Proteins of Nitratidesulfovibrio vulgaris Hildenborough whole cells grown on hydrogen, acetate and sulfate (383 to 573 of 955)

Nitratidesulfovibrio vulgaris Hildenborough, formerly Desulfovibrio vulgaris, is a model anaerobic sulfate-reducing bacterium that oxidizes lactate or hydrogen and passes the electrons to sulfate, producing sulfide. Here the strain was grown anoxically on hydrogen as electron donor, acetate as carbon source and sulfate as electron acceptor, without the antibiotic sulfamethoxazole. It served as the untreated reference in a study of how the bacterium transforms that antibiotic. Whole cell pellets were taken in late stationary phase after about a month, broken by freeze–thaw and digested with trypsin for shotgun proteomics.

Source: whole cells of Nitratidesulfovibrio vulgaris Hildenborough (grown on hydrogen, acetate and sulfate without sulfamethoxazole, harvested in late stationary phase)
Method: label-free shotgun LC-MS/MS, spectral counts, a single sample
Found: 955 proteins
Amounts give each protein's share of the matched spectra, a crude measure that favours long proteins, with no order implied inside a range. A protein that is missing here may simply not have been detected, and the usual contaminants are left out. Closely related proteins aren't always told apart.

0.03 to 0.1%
symbol,protein id,protein
ackA,Q726S6,Acetate kinase
argC,Q72ES7,N-acetyl-gamma-glutamyl-phosphate reductase
argF,Q72D35,Ornithine carbamoyltransferase
aroC,Q72DN5,Chorismate synthase
aspB,Q725H3,Aminotransferase
atpC,Q72E05,ATP synthase epsilon chain
bamD,Q72B03,Outer membrane protein assembly factor BamD
bfr,Q72C87,Bacterioferritin
carA,Q726J4,Carbamoyl phosphate synthase small chain
cheA-1,Q72BP0,Chemotaxis protein CheA
cheV-1,Q72G07,Chemotaxis protein CheV
cheY-1,Q72BP1,Chemotaxis protein CheY
clpA,Q72BN3,"ATP-dependent Clp protease, ATP-binding subunit ClpA"
coaBC,Q725S1,Coenzyme A biosynthesis bifunctional protein CoaBC
coaX,Q72F93,Type III pantothenate kinase
cooS,Q72A99,Carbon monoxide dehydrogenase
creA,Q72EK5,CreA protein
dcrH,Q726F3,Methyl-accepting chemotaxis protein DcrH
dnaB,Q72DH0,Replicative DNA helicase
dnaN,Q72G58,Beta sliding clamp
dnaX,Q725L5,DNA polymerase III subunit gamma/tau
dsvC,P45573,"Sulfite reductase, dissimilatory-type subunit gamma"
DVUA0006,Q72WT3,"Magnesium transporter MgtE, putative"
DVUA0071,Q72WL8,"Glycosyl transferase, group 1/2 family protein"
DVUA0072,Q72WL7,"Glycosyl transferase, group 1 family protein"
DVUA0075,Q72WL4,Radical SAM domain protein
DVUA0130,Q72WF9,pre-crRNA processing endonuclease
DVUA0132,Q72WF7,"CRISPR-associated protein, TM1801 family"
DVUA0145,Q72WE4,Conserved domain protein
DVU_0018,Q72G42,"Methyl-accepting chemotaxis protein, putative"
DVU_0042,Q72G19,"RNA methyltransferase, TrmH family, group 3"
DVU_0069,Q72FZ4,YhaN AAA domain-containing protein
DVU_0076,Q72FY7,"Glycosyl transferase, group 2 family protein"
DVU_0118,Q72FU5,Sigma-54 dependent transcriptional regulator/response regulator
DVU_0152,Q72FR1,Phosphoenolpyruvate synthase
DVU_0156,Q72FQ7,DNA 3'-5' helicase
DVU_0158,Q72FQ5,TsaA-like domain-containing protein
DVU_0186,Q72FM7,DUF169 domain-containing protein
DVU_0246,Q72FG7,Phosphoenolpyruvate synthase
DVU_0258,Q72FF6,histidine kinase
DVU_0319,Q72F95,NAD-dependent epimerase/dehydratase family protein
DVU_0342,Q72F72,NAD-dependent epimerase/dehydratase family protein
DVU_0343,Q72F71,HPCH/HPAI aldolase family protein
DVU_0353,Q72F61,"Alcohol dehydrogenase, iron-containing"
DVU_0386,Q72F29,"Amino acid ABC transporter, periplasmic amino acid-binding protein"
DVU_0390,Q72F25,"Glycolate oxidase, subunit GlcD, putative"
DVU_0392,Q72F23,Aminotransferase
DVU_0412,Q72F06,"Potassium uptake protein TrkA, putative"
DVU_0414,Q72F04,NADP-dependent malic enzyme-related protein
DVU_0434,Q72EY4,"Ech hydrogenase, subunit EchA, putative"
DVU_0494,Q72ES5,"Aminotransferase, class V"
DVU_0501,Q72ER8,Uncharacterized protein
DVU_0550,Q72EM7,"High-affinity branched-chain amino acid ABC transporter, ATP binding protein"
DVU_0551,Q72EM6,High-affinity branched-chain amino acid ABC transporter ATP-binding protein
DVU_0567,Q72EL1,TerC family protein
DVU_0589,Q72EI9,"Molybdopterin-guanine dinucleotide biosynthesis protein B, putative"
DVU_0609,Q72EG9,"Lipoprotein, putative"
DVU_0633,Q72EE5,Penicillin-binding protein 1A
DVU_0668,Q72EB0,Methyl-accepting chemotaxis protein
DVU_0716,Q72E63,"Branched-chain amino acid ABC transporter, ATP-binding protein"
DVU_0737,Q72E42,histidine kinase
DVU_0742,Q72E37,UspA domain-containing protein
DVU_0755,Q72E24,histidine kinase
DVU_0815,Q72DW4,AsmA family protein
DVU_0841,Q72DT8,Aminotransferase
DVU_0888,Q72DP1,histidine kinase
DVU_0895,Q72DN4,"Helicase, RecD/TraA family"
DVU_0898,Q72DN1,YicC family protein
DVU_0902,Q72DM7,TPR domain protein
DVU_0967,Q72DG2,Putative glutamine transport system permease protein GlnP
DVU_1021,Q72DA8,SUF system FeS cluster assembly SufBD core domain-containing protein
DVU_1022,Q72DA7,"SUF system FeS assembly ATPase SufC, putative"
DVU_1070,Q72D59,"Branched chain amino acid ABC transporter, ATP-binding protein"
DVU_1165,Q72CW8,NADH:ubiquinone reductase (non-electrogenic)
DVU_1223,Q72CR0,YcaO domain-containing protein
DVU_1238,Q72CP5,"Amino acid ABC transporter, periplasmic amino acid-binding protein"
DVU_1242,Q72CP1,"VacJ lipoprotein, putative"
DVU_1431,Q72C53,Hpt domain protein/STAS domain protein
DVU_1568,Q72BR6,Ferritin
DVU_1583,Q72BQ1,TPR domain protein
DVU_1585,Q72BP9,Methionine synthase
DVU_1650,Q72BI6,Uncharacterized protein
DVU_1670,Q72BG6,UPF0033 domain-containing protein
DVU_1690,Q72BE6,"Transcriptional regulator, TetR family"
DVU_1747,Q72B89,"ATPase, histidine kinase-, DNA gyrase B-, and HSP90-like domain protein"
DVU_1748,Q72B88,Response receiver domain-containing protein
DVU_1768,Q72B68,GTP-binding protein
DVU_1772,Q72B66,Pyridine nucleotide-disulfide oxidoreductase
DVU_1781,Q72B57,LUD domain-containing protein
DVU_1783,Q72B55,Cysteine-rich domain protein
DVU_1843,Q72AZ7,Tetratricopeptide repeat protein
DVU_1880,Q72AW0,Uncharacterized protein
DVU_1881,Q72AV9,PhoH-like protein
DVU_1930,Q72AR2,TPR domain protein
DVU_1939,Q72AQ3,"Anaerobic glycerol-3-phosphate dehydrogenase, B subunit, putative"
DVU_1950,Q72AP2,"Indolepyruvate ferredoxin oxidoreductase, beta subunit, putative"
DVU_2014,Q72AI0,Metallo-beta-lactamase family protein
DVU_2070,Q72AC7,TPR domain protein
DVU_2084,Q72AB3,"Oligopeptide-binding protein, putative"
DVU_2104,Q72A93,Iron-sulfur cluster-binding/ATPase domain protein
DVU_2175,Q72A22,"Adenine specific DNA methyltransferase, putative"
DVU_2205,Q729Z2,Tryptophan-specific transport protein
DVU_2215,Q729Y2,RNA-binding protein
DVU_2240,Q729V7,Hydantoinase/oxoprolinase family protein
DVU_2250,Q729U8,AMP-binding protein
DVU_2342,Q729K8,"Amino acid ABC transporter, periplasmic amino acid-binding protein"
DVU_2405,Q729E6,"Alcohol dehydrogenase, iron-containing"
DVU_2428,Q729C3,"Lipoprotein, putative"
DVU_2515,Q728T7,HD domain protein
DVU_2579,Q728M4,TPR domain protein
DVU_2616,Q728I7,histidine kinase
DVU_2680,P00323,Flavodoxin
DVU_2763,Q727U1,TPR/GGDEF domain protein
DVU_2764,Q727U0,Nitroreductase family protein
DVU_2769,Q727T5,"Nickel transport complex, NikM subunit, transmembrane"
DVU_2771,Q727T3,Tim44-like domain-containing protein
DVU_2932,Q727C3,NAD-dependent epimerase/dehydratase
DVU_2937,Q727B8,TPR domain protein/response regulator receiver domain protein
DVU_2962,Q726Z4,histidine kinase
DVU_2968,Q726Y8,histidine kinase
DVU_2970,Q726Y6,"Acetyltransferase, GNAT family"
DVU_2998,Q726V8,Uncharacterized protein
DVU_3023,Q726T3,Sigma-54 dependent DNA-binding response regulator
DVU_3031,Q726S5,DRTGG domain-containing protein
DVU_3037,Q726R9,Rhodanese-like domain protein
DVU_3084,Q726M2,"Transcriptional regulator, putative"
DVU_3119,Q726I8,AMP-binding enzyme family protein
DVU_3125,Q726I2,"Lipoprotein, putative"
DVU_3152,Q726F6,histidine kinase
DVU_3206,Q726E7,"Phosphoribosylaminoimidazolecarboxamide formyltransferase, putative"
DVU_3216,Q726D7,histidine kinase
DVU_3347,Q725S7,Pyruvate ferredoxin/flavodoxin oxidoreductase family protein
DVU_3360,Q725R4,ParB family protein
fabF,Q72CS9,3-oxoacyl-[acyl-carrier-protein] synthase 2
fabI,Q72DY5,Enoyl-[acyl-carrier-protein] reductase
fbp,Q72AZ9,"Fructose-1,6-bisphosphatase class 1"
fliF,Q72FA1,Flagellar M-ring protein
frr,Q72DQ9,Ribosome-recycling factor
gatB,Q72AV5,Aspartyl/glutamyl-tRNA(Asn/Gln) amidotransferase subunit B
gcvT,Q72BF2,aminomethyltransferase
glgA,Q729V4,Glycogen synthase
glyQ,Q72AU2,Glycine--tRNA ligase alpha subunit
gyrA,Q72G56,DNA gyrase subunit A
hemB,Q72DS3,Delta-aminolevulinic acid dehydratase
hisC,Q72DA0,Histidinol-phosphate aminotransferase
hmcA,P24092,High-molecular-weight cytochrome c
htpG,Q728G0,Chaperone protein HtpG
hup-4,Q725K7,DNA-binding protein HU
hydA,P07598,Periplasmic [Fe] hydrogenase large subunit
hypB,Q729M1,Hydrogenase accessory protein HypB
hysB,Q72AS4,cytochrome-c3 hydrogenase
icd,Q72EU1,isocitrate dehydrogenase (NADP(+))
ilvE,Q725L6,Branched-chain-amino-acid aminotransferase
ilvN-2,Q72CA7,Acetolactate synthase small subunit
infC,Q728R6,Translation initiation factor IF-3
lepA,Q72E76,Elongation factor 4
leuS,Q72CT7,Leucine--tRNA ligase
lpxD,Q729I2,UDP-3-O-acylglucosamine N-acyltransferase
lysA-1,Q72BI9,Diaminopimelate decarboxylase
lysS,Q729H5,Lysine--tRNA ligase
motA-2,Q729W8,Chemotaxis protein MotA
mutL,Q72ET5,DNA mismatch repair protein MutL
mutS2,Q72B48,Endonuclease MutS2
nusG,Q727D2,Transcription termination/antitermination protein NusG
paaK-1,Q72ES9,Phenylacetate-coenzyme A ligase
pdxJ,Q3V891,Pyridoxine 5'-phosphate synthase
pgi,Q725H4,Glucose-6-phosphate isomerase
pheS,Q728R9,Phenylalanine--tRNA ligase alpha subunit
plsX,Q72CS5,Phosphate acyltransferase
pqiB,Q726I1,Paraquat-inducible protein B
psd,Q726X7,Phosphatidylserine decarboxylase proenzyme
purB,Q727B3,Adenylosuccinate lyase
pyrE,Q727B2,Orotate phosphoribosyltransferase
radA,Q72BP4,DNA repair protein RadA
rnfE,Q727R0,Ion-translocating oxidoreductase complex subunit E
rnj,Q72DQ3,Ribonuclease J
rplM,Q728T4,Large ribosomal subunit protein uL13
rplS,Q72DU4,Large ribosomal subunit protein bL19
rplT,Q728R8,Large ribosomal subunit protein bL20
rpmB,Q72CS2,Large ribosomal subunit protein bL28
rpmD,Q72CG2,Large ribosomal subunit protein uL30
rpsI,Q728T3,Small ribosomal subunit protein uS9
secE,Q727D3,Protein translocase subunit SecE
speA,Q72F01,Arginine decarboxylase
sucCD,Q72A60,Succinate--CoA ligase
thiC,Q72C73,Phosphomethylpyrimidine synthase
trpB-1,Q72FX8,Tryptophan synthase beta chain
trpB-2,Q72EU8,Tryptophan synthase beta chain
uvrA,Q72AK5,UvrABC system protein A
wcaG,Q72FX3,GDP-L-fucose synthase
yidC,Q72D53,Membrane protein insertase YidC